Title: RNA-crosslinked proteins in lytic versus latent KSHV-infected human TREx-BCBL1-RTA cells

TREx-BCBL1-RTA cells are a primary effusion lymphoma line latently infected with Kaposi's sarcoma-associated herpesvirus. In these cells, doxycycline induces the viral RTA protein and switches the virus into its lytic replication cycle. UV-crosslinked RNA-protein complexes were isolated by XRNAX interphase extraction from latent and lytic cells and compared.

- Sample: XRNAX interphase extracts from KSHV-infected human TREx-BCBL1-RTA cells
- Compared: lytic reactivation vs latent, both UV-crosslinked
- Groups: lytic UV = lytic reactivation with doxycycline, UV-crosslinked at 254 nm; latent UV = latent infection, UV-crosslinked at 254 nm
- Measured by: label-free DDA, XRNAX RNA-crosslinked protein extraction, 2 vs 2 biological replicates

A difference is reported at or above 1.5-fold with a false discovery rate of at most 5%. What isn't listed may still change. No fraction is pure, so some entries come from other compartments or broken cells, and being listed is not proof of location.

Of 626 proteins tested, 43 were higher and 52 lower in “lytic UV” than in “latent UV”.

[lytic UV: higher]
HADHA (Trifunctional enzyme subunit alpha, mitochondrial): 38-fold, 2/2 agree; ARL6IP5 (PRA1 family protein 3): 24-fold, 2/2 agree; APOBEC3C (DNA dC->dU-editing enzyme APOBEC-3C): 17-fold, 2/2 agree; LMNB1 (Lamin-B1): 11-fold, 2/2 agree; GNL3L (Guanine nucleotide-binding protein-like 3-like protein): 9.3-fold, 2/2 agree; SEC61A1 (Protein transport protein Sec61 subunit alpha isoform 1): 5.1-fold, 2/2 agree; RPL35A (Large ribosomal subunit protein eL33): 4.7-fold, 2/2 agree; RPL36 (Large ribosomal subunit protein eL36): 4.5-fold, 2/2 agree; BRD2 (Bromodomain-containing protein 2): 3.5-fold, 2/2 agree.
GNAI2/GNAI3/GNAI1 (Guanine nucleotide-binding protein G(i) subunit alpha-2): 3.3-fold, 2/2 agree; NAF1 (H/ACA ribonucleoprotein complex non-core subunit NAF1): 3.2-fold, 2/2 agree; SLC3A2 (Amino acid transporter heavy chain SLC3A2): 3-fold, 2/2 agree; H3C15 (Histone H3.2): 2.9-fold, 2/2 agree; H1-4/H1-2/H1-3 (Histone H1.4): 2.6-fold, 2/2 agree; RPL36A (Large ribosomal subunit protein eL42): 2.4-fold, 2/2 agree; RPS4X (Small ribosomal subunit protein eS4, X isoform): 2.4-fold, 2/2 agree; LAMP1 (Lysosome-associated membrane glycoprotein 1): 2.4-fold, 2/2 agree; RPS15A (Small ribosomal subunit protein uS8): 2.3-fold, 2/2 agree.
RPL18 (Large ribosomal subunit protein eL18): 2.3-fold, 2/2 agree; LYAR (Cell growth-regulating nucleolar protein): 2.2-fold, 2/2 agree; RPL9 (Large ribosomal subunit protein uL6): 2.2-fold, 2/2 agree; RBM4/RBM4B (RNA-binding protein 4): 2.2-fold, 2/2 agree; RPL15 (Large ribosomal subunit protein eL15): 2.2-fold, 2/2 agree; RPL10A (Large ribosomal subunit protein uL1): 2.1-fold, 2/2 agree; ATP1A1 (Sodium/potassium-transporting ATPase subunit alpha-1): 2.1-fold, 2/2 agree; RPL10 (Large ribosomal subunit protein uL16): 1.9-fold, 2/2 agree; BSG (Basigin): 1.9-fold, 2/2 agree.
RPS8 (Small ribosomal subunit protein eS8): 1.7-fold, 2/2 agree; RPL3 (Large ribosomal subunit protein uL3): 1.6-fold, 2/2 agree.

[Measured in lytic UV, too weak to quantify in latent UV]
ORF57 (Post-transcriptional regulator MTA) from Human herpesvirus 8 type P: 2/2 replicates; gB (Envelope glycoprotein B) from Human herpesvirus 8 type P: 2/2 replicates; ORF59 (DNA polymerase processivity factor) from Human herpesvirus 8 type P: 2/2 replicates; vIRF-1 (VIRF-1) from Human herpesvirus 8 type P: 2/2 replicates; ORF11 (Protein ORF11) from Human herpesvirus 8 type P: 2/2 replicates; K5 (E3 ubiquitin-protein ligase MIR2) from Human herpesvirus 8 type P: 2/2 replicates; gM (Envelope glycoprotein M) from Human herpesvirus 8 type P: 2/2 replicates; SLC30A1 (Proton-coupled zinc antiporter SLC30A1) from Homo sapiens: 2/2 replicates; ORF K4 (Viral macrophage inflammatory protein 2) from Human herpesvirus 8 type P: 2/2 replicates; RBM12 (RNA-binding protein 12) from Homo sapiens: 2/2 replicates; ORF52 (Tegument protein ORF52) from Human herpesvirus 8 type P: 2/2 replicates; SLC38A2 (Sodium-coupled neutral amino acid symporter 2) from Homo sapiens: 2/2 replicates; K8 (E3 SUMO-protein ligase K-bZIP) from Human herpesvirus 8 type P: 2/2 replicates; RBIS (Ribosomal biogenesis factor) from Homo sapiens: 2/2 replicates.

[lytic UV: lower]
CSTF2 (Cleavage stimulation factor subunit 2): 25-fold, 2/2 agree; UBAP2L (Ubiquitin-associated protein 2-like): 10-fold, 2/2 agree; AHNAK (Neuroblast differentiation-associated protein AHNAK): 10-fold, 2/2 agree; RBM22 (Pre-mRNA-splicing factor RBM22): 6.4-fold, 2/2 agree; PRR3 (Proline-rich protein 3): 5.6-fold, 2/2 agree; MRPL42 (Large ribosomal subunit protein mL42): 5.1-fold, 2/2 agree; PRRC2A (Protein PRRC2A): 4.9-fold, 2/2 agree; LSG1 (Large subunit GTPase 1 homolog): 4.4-fold, 2/2 agree; STAU2 (Double-stranded RNA-binding protein Staufen homolog 2): 4.1-fold, 2/2 agree; CAPRIN1 (Caprin-1): 3.8-fold, 2/2 agree; HNRNPL (Heterogeneous nuclear ribonucleoprotein L): 3.7-fold, 2/2 agree; CSDE1 (Cold shock domain-containing protein E1): 3.4-fold, 2/2 agree; UPF1 (Regulator of nonsense transcripts 1): 2.9-fold, 2/2 agree.
HDLBP (Vigilin): 2.8-fold, 2/2 agree; NSA2 (Ribosome biogenesis protein NSA2 homolog): 2.7-fold, 2/2 agree; PUM1 (Pumilio homolog 1): 2.7-fold, 2/2 agree; GRSF1 (G-rich sequence factor 1): 2.6-fold, 2/2 agree; YBX3 (Y-box-binding protein 3): 2.6-fold, 2/2 agree; MRPS18A (Large ribosomal subunit protein mL66): 2.5-fold, 2/2 agree; SUMO2/SUMO4/SUMO3 (Small ubiquitin-related modifier 2): 2.5-fold, 2/2 agree; PTBP2 (Polypyrimidine tract-binding protein 2): 2.5-fold, 2/2 agree; KHDRBS1 (KH domain-containing, RNA-binding, signal transduction-associated protein 1): 2.4-fold, 2/2 agree; BMS1 (Ribosome biogenesis protein BMS1 homolog): 2.3-fold, 2/2 agree; BTF3 (Transcription factor BTF3): 2.2-fold, 2/2 agree; BST2 (Bone marrow stromal antigen 2): 2.1-fold, 2/2 agree; PUM2 (Pumilio homolog 2): 2-fold, 2/2 agree.
TIA1 (Cytotoxic granule associated RNA binding protein TIA1): 2-fold, 2/2 agree; TIAL1 (Nucleolysin TIAR): 1.9-fold, 2/2 agree; SND1 (Staphylococcal nuclease domain-containing protein 1): 1.9-fold, 2/2 agree; DAZAP1 (DAZ-associated protein 1): 1.8-fold, 2/2 agree; PUF60 (Poly(U)-binding-splicing factor PUF60): 1.8-fold, 2/2 agree; RBM19 (Probable RNA-binding protein 19): 1.8-fold, 2/2 agree; G3BP1 (Ras GTPase-activating protein-binding protein 1): 1.7-fold, 2/2 agree; IGF2BP3 (Insulin-like growth factor 2 mRNA-binding protein 3): 1.7-fold, 2/2 agree; U2AF2 (Splicing factor U2AF 65 kDa subunit): 1.7-fold, 2/2 agree; MATR3 (Matrin-3): 1.6-fold, 2/2 agree; PCBP1 (Poly(rC)-binding protein 1): 1.6-fold, 2/2 agree.

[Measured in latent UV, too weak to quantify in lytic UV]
YTHDF2 (YTH domain-containing family protein 2): 2/2 replicates; RAVER1 (Ribonucleoprotein PTB-binding 1): 2/2 replicates; ZC3H7A (Zinc finger CCCH domain-containing protein 7A): 2/2 replicates; RBM45 (RNA-binding protein 45): 2/2 replicates; GLG1 (Golgi apparatus protein 1): 2/2 replicates; CDV3 (Protein CDV3 homolog): 2/2 replicates; MEPCE (7SK snRNA methylphosphate capping enzyme): 2/2 replicates; NOL10 (Nucleolar protein 10): 2/2 replicates; RRP36 (Ribosomal RNA processing protein 36 homolog): 2/2 replicates; BTF3L4 (Transcription factor BTF3 homolog 4): 2/2 replicates; CCDC124 (Coiled-coil domain-containing protein 124): 2/2 replicates; ANKRD17 (Ankyrin repeat domain-containing protein 17): 2/2 replicates; CASC3 (Protein CASC3): 2/2 replicates; RBMS2 (RNA-binding motif, single-stranded-interacting protein 2): 2/2 replicates; STRA6 (Receptor for retinol uptake STRA6): 2/2 replicates.

Lytic viral proteins, including ORF57, K8, ORF59, ORF52, ORF11, glycoproteins B and M, vIRF1, K5 and vMIP-II, were detected only after reactivation. Several host stress-granule and RNA-regulatory proteins (UBAP2L, CAPRIN1, TIA1, TIAL1, G3BP1, PUM1/2) are crosslinked less in lytic cells. Changes in this crosslinked fraction can reflect altered protein levels, including the viral host shutoff during the lytic cycle, as well as altered RNA binding.